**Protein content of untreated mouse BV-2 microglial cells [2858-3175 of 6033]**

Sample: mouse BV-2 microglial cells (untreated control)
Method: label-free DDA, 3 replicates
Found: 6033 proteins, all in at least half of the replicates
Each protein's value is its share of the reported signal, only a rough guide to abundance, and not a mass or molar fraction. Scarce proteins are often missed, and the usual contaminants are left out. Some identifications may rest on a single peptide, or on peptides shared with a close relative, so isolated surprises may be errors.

Qrich1 [G3X8R5]: 44 ppm; Ahctf1 [Q8CJF7]: 44 ppm; Zc3hc1 [Q80YV2]: 44 ppm; Nhej1 [Q3KNJ2]: 44 ppm; Arhgef1 [Q61210]: 44 ppm; Ndufa12 [Q7TMF3]: 44 ppm; Cwc22 [Q8C5N3]: 44 ppm; Nub1 [P54729]: 44 ppm; Osgep [A0A0R4J1Y3]: 44 ppm; Cog8 [Q9JJA2]: 44 ppm; Naf1 [E9QJT2]: 44 ppm; Urb2 [E9Q7L1]: 44 ppm; Ifrd2 [Q9D8U0]: 44 ppm; Ptgr2 [Q8VDQ1]: 44 ppm; Stk24 [Q99KH8]: 44 ppm; Pds5b [Q4VA53]: 44 ppm; Kif16b [B1AVY7]: 43 ppm; Tmed3 [Q78IS1]: 43 ppm; Ece1 [Q4PZA2]: 43 ppm; Acyp1 [P56376]: 43 ppm; Tmem33 [Q9CR67]: 43 ppm; Galc [P54818]: 43 ppm; Rrp8 [Q9DB85]: 43 ppm; Rnf114 [Q9ET26]: 43 ppm; Morc3 [F7BJB9]: 43 ppm.
Mrps18a [Q99N85]: 43 ppm; Iqgap2 [Q3UQ44]: 43 ppm; Dnajb4 [Q9D832]: 43 ppm; Pcyt2 [Q922E4]: 43 ppm; Slc25a20 [Q9Z2Z6]: 43 ppm; Mrpl55 [Q9CZ83]: 43 ppm; Arid3a [Q62431]: 43 ppm; Brox [Q8K2Q7]: 43 ppm; Arrb2 [Q91YI4]: 43 ppm; Surf1 [P09925]: 43 ppm; Usp19 [A0A0A6YWX1]: 43 ppm; Nphp1 [Q9QY53]: 43 ppm; Rsl24d1 [Q99L28]: 43 ppm; Cmtr1 [Q9DBC3]: 43 ppm; Tal1 [P22091]: 43 ppm; Lgmn [O89017]: 43 ppm; Ivns1abp [Q920Q8]: 43 ppm; Trrap [A0A1D5RLL4]: 43 ppm; Czib [Q8BHG2]: 43 ppm; Hgs [Q99LI8]: 43 ppm; Sumf2 [Q8BPG6]: 43 ppm; Opa1 [P58281]: 43 ppm; Akr1b8 [P45377]: 43 ppm; Enkd1 [Q7TSV9]: 43 ppm; Lmf2 [Q8C3X8]: 43 ppm.
Slc29a2 [Q61672]: 43 ppm; Zfp275 [G3X904]: 43 ppm; Nabp2 [Q8R2Y9]: 43 ppm; Get4 [Q9D1H7]: 43 ppm; Mgat2 [Q921V5]: 43 ppm; Hdac2 [P70288]: 43 ppm; Ash2l [Q91X20]: 43 ppm; Xrn1 [A0A087WQN7]: 43 ppm; Aspscr1 [Q8VBT9]: 43 ppm; Arhgef10l [A2AWP8]: 43 ppm; Rpp40 [Q8R1F9]: 42 ppm; Ubqln4 [Q99NB8]: 42 ppm; Msi2 [Q920Q6]: 42 ppm; Hebp1 [Q9R257]: 42 ppm; Chaf1b [Q9D0N7]: 42 ppm; Eps8 [Q08509]: 42 ppm; Ndufb4 [Q9CQC7]: 42 ppm; Hagh [Q99KB8]: 42 ppm; Tes [Q3ULB1]: 42 ppm; Ipo11 [Q8K2V6]: 42 ppm; Fam114a2 [Q8VE88]: 42 ppm; Psen2 [Q61144]: 42 ppm; Unc119 [Q9Z2R6]: 42 ppm; Ppp1r12a [Q9DBR7]: 42 ppm; Nck1 [Q99M51]: 42 ppm.
Edem1 [Q925U4]: 42 ppm; Dhrs7b [Q99J47]: 42 ppm; Mdn1 [A2ANY6]: 42 ppm; Mlkl [Q9D2Y4]: 42 ppm; Bag5 [Q8CI32]: 42 ppm; Fam98a [Q3TJZ6]: 42 ppm; Nek6 [Q9ES70]: 42 ppm; Cd86 [P42082]: 42 ppm; Spats2 [Q8K1N4]: 42 ppm; Tomm5 [B1AXP6]: 42 ppm; Smarca2 [Q6DIC0]: 42 ppm; Ptrh2 [Q8R2Y8]: 42 ppm; Ppm1a [P49443]: 42 ppm; Elmsan1 [E9Q2I4]: 42 ppm; Mrps35 [Q8BJZ4]: 42 ppm; Nt5c3a [Q9D020]: 42 ppm; Herc4 [Q6PAV2]: 42 ppm; Chp1 [P61022]: 42 ppm; Ptpn11 [P35235]: 42 ppm; Cept1 [Q8BGS7]: 42 ppm; Akt1 [P31750]: 42 ppm; Trappc5 [Q9CQA1]: 42 ppm; Nucb2 [P81117]: 42 ppm; Use1 [Q9CQ56]: 42 ppm; Rraga [Q80X95]: 42 ppm.
Shoc2 [O88520]: 42 ppm; Vps11 [Q91W86]: 42 ppm; Mvp [Q9EQK5]: 42 ppm; Sh3tc1 [G3X9F6]: 42 ppm; Tnpo3 [Q6P2B1]: 42 ppm; Txnl4a [P83877]: 42 ppm; Prim1 [P20664]: 42 ppm; Uhrf1bp1 [B2KF50]: 42 ppm; Sppl2a [Q9JJF9]: 42 ppm; Atp6v0a1 [Q9Z1G4]: 42 ppm; Oxa1l [Q8BGA9]: 42 ppm; Cnot2 [Q8C5L3]: 42 ppm; Cbfa2t2 [O70374]: 41 ppm; Manba [A0A0R4J092]: 41 ppm; Ak1 [Q9R0Y5]: 41 ppm; Parp3 [Q3ULW8]: 41 ppm; Prkaa1 [Q5EG47]: 41 ppm; Lrrfip1 [A0A087WNU6]: 41 ppm; Scyl1 [Q9EQC5]: 41 ppm; Smim26 [Q3V460]: 41 ppm; Ntpcr [Q9CQA9]: 41 ppm; Cdc16 [Q8R349]: 41 ppm; Gtf2e1 [Q9D0D5]: 41 ppm; Gadd45gip1 [Q9CR59]: 41 ppm; Gins2 [Q9D600]: 41 ppm.
Rasa1 [E9PYG6]: 41 ppm; Golph3 [Q9CRA5]: 41 ppm; Washc2 [Q6PGL7]: 41 ppm; Ubap2 [Q91VX2]: 41 ppm; Chaf1a [Q9QWF0]: 41 ppm; Chmp1b1 [Q99LU0]: 41 ppm; Mrpl18 [Q9CQL5]: 41 ppm; Cdkn2aip [Q8BI72]: 41 ppm; Ccdc85b [Q6PDY0]: 41 ppm; Mrps7 [Q80X85]: 41 ppm; Man2b1 [O09159]: 41 ppm; Dgkz [Q80UP3]: 41 ppm; Ube2q2 [Q8K2Z8]: 41 ppm; Ubfd1 [Q78JW9]: 41 ppm; Setd7 [Q8VHL1]: 41 ppm; Zfr [O88532]: 41 ppm; Ppic [P30412]: 41 ppm; Hpgds [Q9JHF7]: 41 ppm; Ascc2 [Q91WR3]: 41 ppm; Nvl [Q9DBY8]: 41 ppm; Q80WR5 (UPF0688 protein C1orf174 homolog): 41 ppm; Ric8b [Q80XE1]: 41 ppm; Knop1 [Q9Z2Q2]: 41 ppm; Rbms1 [E9PZ21]: 41 ppm; Tiprl [Q8BH58]: 41 ppm.
Cers5 [Q9D6K9]: 41 ppm; Lyn [P25911]: 41 ppm; Baiap2 [Q8BKX1]: 41 ppm; Ndufb6 [Q3UIU2]: 41 ppm; Pdcd10 [Q8VE70]: 41 ppm; Adissp [Q9D1K7]: 41 ppm; Map3k20 [Q9ESL4]: 41 ppm; Cgas [Q8C6L5]: 41 ppm; Acadsb [Q9DBL1]: 41 ppm; Zw10 [O54692]: 40 ppm; Mdc1 [Q5PSV9]: 40 ppm; Fam76b [Q80XP8]: 40 ppm; Dync1li2 [Q6PDL0]: 40 ppm; Pon3 [Q62087]: 40 ppm; Gtf2e2 [Q9D902]: 40 ppm; Eloa [Q8CB77]: 40 ppm; Dnajb12 [Q9QYI4]: 40 ppm; 0610012G03Rik [A0A0J9YTR2]: 40 ppm; Mrpl33 [Q9CQP0]: 40 ppm; Agfg1 [Q8K2K6]: 40 ppm; Cdc34 [Q8CFI2]: 40 ppm; Gipc1 [Q9Z0G0]: 40 ppm; Timm13 [P62075]: 40 ppm; Atpaf2 [Q91YY4]: 40 ppm; Prmt7 [Q922X9]: 40 ppm.
Ccdc93 [Q7TQK5]: 40 ppm; Mad1l1 [Q9WTX8]: 40 ppm; Snap23 [O09044]: 40 ppm; Clic4 [Q9QYB1]: 40 ppm; Abi2 [P62484]: 40 ppm; S100a13 [P97352]: 40 ppm; Zcchc2 [Q69ZB8]: 40 ppm; Polr1g [Q76KJ5]: 40 ppm; Zfp947 [Q8BIQ6]: 40 ppm; Churc1 [Q6DG52]: 40 ppm; Vps33a [Q9D2N9]: 40 ppm; Pcmt1 [P23506]: 40 ppm; Ppp4r2 [Q0VGB7]: 40 ppm; Atxn2 [F6U2C2]: 40 ppm; Mphosph6 [Q9D1Q1]: 40 ppm; Ccdc25 [Q78PG9]: 40 ppm; Rhot1 [Q8BG51]: 40 ppm; Ptk2b [Q9QVP9]: 40 ppm; Synj2 [Q9D2G5]: 40 ppm; Smad2 [Q62432]: 40 ppm; Rpa3 [Q9CQ71]: 40 ppm; Pml [Q60953]: 40 ppm; Eefsec [Q9JHW4]: 40 ppm; Dnajc15 [Q78YY6]: 40 ppm; Fcf1 [Q9CTH6]: 40 ppm.
Polr2g [P62488]: 40 ppm; Flot1 [O08917]: 40 ppm; Dpp9 [Q8BVG4]: 40 ppm; Arhgap45 [G3X9Q3]: 40 ppm; Ca12 [Q8CI85]: 39 ppm; Zfp626 [A0A0U1RQ84]: 39 ppm; Hectd1 [F8WIE5]: 39 ppm; Ano6 [Q6P9J9]: 39 ppm; Plxnb3 [Q9QY40]: 39 ppm; Dock11 [A2AF47]: 39 ppm; Cpne2 [P59108]: 39 ppm; Nab2 [Q61127]: 39 ppm; Marchf5 [Q3KNM2]: 39 ppm; Cdca3 [Q99M54]: 39 ppm; Gm20498 [E9PVN6]: 39 ppm; Coq4 [Q8BGB8]: 39 ppm; Myo9b [E9PZW8]: 39 ppm; Riox1 [Q9JJF3]: 39 ppm; Pex19 [Q8VCI5]: 39 ppm; Itgav [P43406]: 39 ppm; Ppie [Q9QZH3]: 39 ppm; Kif11 [Q6P9P6]: 39 ppm; Wrnip1 [Q91XU0]: 39 ppm; Dcakd [Q8BHC4]: 39 ppm; Mre11 [Q61216]: 39 ppm.
Mnat1 [P51949]: 39 ppm; Ago2 [Q8CJG0]: 39 ppm; Ugt1a7 [Q6ZQM8]: 39 ppm; Gpx4 [O70325]: 39 ppm; Mrps24 [Q9CQV5]: 39 ppm; Mrpl44 [Q9CY73]: 39 ppm; Dip2b [Q3UH60]: 39 ppm; Ddx49 [Q4FZF3]: 39 ppm; Pter [Q60866]: 39 ppm; Stambpl1 [Q76N33]: 39 ppm; Ranbp9 [P69566]: 39 ppm; Fcgr2 [P08101]: 39 ppm; App [P12023]: 39 ppm; Sdf2l1 [Q9ESP1]: 39 ppm; Tmem177 [Q8BPE4]: 39 ppm; Rrp7a [Q9D1C9]: 39 ppm; Crk [Q64010]: 39 ppm; Cbr1 [P48758]: 39 ppm; Isy1 [Q69ZQ2]: 39 ppm; Cnrip1 [Q5M8N0]: 39 ppm; Eif1a [Q60872]: 39 ppm; Fcer1g [P20491]: 39 ppm; Stau1 [Q9DBE7]: 39 ppm; Nxf7 [Q80SZ6]: 39 ppm; Tpp1 [O89023]: 39 ppm.
Ireb2 [Q811J3]: 39 ppm; Pcm1 [Q9R0L6]: 39 ppm; Micu1 [Q8VCX5]: 39 ppm; Mpp7 [G5E8S8]: 39 ppm; Grhpr [Q91Z53]: 38 ppm; Ppp2r5c [Q60996]: 38 ppm; Fxn [O35943]: 38 ppm; Mrpl13 [Q9D1P0]: 38 ppm; Ice1 [E9Q286]: 38 ppm; Cdca8 [Q8BHX3]: 38 ppm; Q3TQI7 (Splicing factor C9orf78 homolog): 38 ppm; Aurka [P97477]: 38 ppm; Pusl1 [A2ADA5]: 38 ppm; Arfgef2 [A2A5R2]: 38 ppm; Ly6e [Q64253]: 38 ppm; Pkn1 [P70268]: 38 ppm; Slmap [D3Z7V3]: 38 ppm; Utp23 [Q9CX11]: 38 ppm; Ppil3 [Q9D6L8]: 38 ppm; Sec24d [Q6NXL1]: 38 ppm; Sbno1 [B2RRI2]: 38 ppm; Exosc9 [Q9JHI7]: 38 ppm; Dda1 [Q9D9Z5]: 38 ppm; Trappc11 [B2RXC1]: 38 ppm; Txlng [Q8BHN1]: 38 ppm.
Fpgs [P48760]: 38 ppm; Dhrs1 [Q99L04]: 38 ppm; Rtf1 [A2AQ19]: 38 ppm; Rnf20 [Q5DTM8]: 38 ppm; Tex2 [Q6ZPJ0]: 38 ppm; Dhx16 [G3X8X0]: 38 ppm; Dnajc24 [A2A4A1]: 38 ppm; Rai1 [Q61818]: 38 ppm; Mycbp [Q9EQS3]: 38 ppm; Gmppa [Q922H4]: 38 ppm; Rbbp5 [Q8BX09]: 38 ppm; Ctr9 [Q62018]: 38 ppm; Gemin2 [Q9CQQ4]: 38 ppm; Ak6 [Q8VCP8]: 38 ppm; Mrpl27 [Q99N92]: 38 ppm; Btaf1 [E9QAE3]: 38 ppm; Tm9sf2 [P58021]: 38 ppm; Exosc1 [Q9DAA6]: 38 ppm; Ythdf3 [Q8BYK6]: 38 ppm; Pom121 [Q8K3Z9]: 38 ppm; Tmem160 [Q9D938]: 38 ppm; Abhd14b [E9QN99]: 38 ppm; Mcfd2 [Q8K5B2]: 38 ppm; Pdlim7 [Q3TJD7]: 38 ppm; Ube2r2 [Q6ZWZ2]: 38 ppm.
Vps26b [Q8C0E2]: 38 ppm; Mical1 [Q8VDP3]: 38 ppm; Rad18 [Q9QXK2]: 38 ppm; Higd1a [Q9JLR9]: 38 ppm; Q3U6N9 (UPF0488 protein C8orf33 homolog): 38 ppm; Nadk [P58058]: 38 ppm; Fam111a [Q9D2L9]: 38 ppm; Klhdc10 [Q6PAR0]: 38 ppm; Pelo [Q80X73]: 37 ppm; Cip2a [Q8BWY9]: 37 ppm; Tbl2 [Q9R099]: 37 ppm; Dhx29 [Q6PGC1]: 37 ppm; Hsdl1 [Q8BTX9]: 37 ppm; Pdlim5 [Q8CI51]: 37 ppm; Mrpl42 [Q9CPV3]: 37 ppm; Vps25 [Q9CQ80]: 37 ppm; Mrpl35 [Q9CQL6]: 37 ppm; Afdn [Q9QZQ1]: 37 ppm.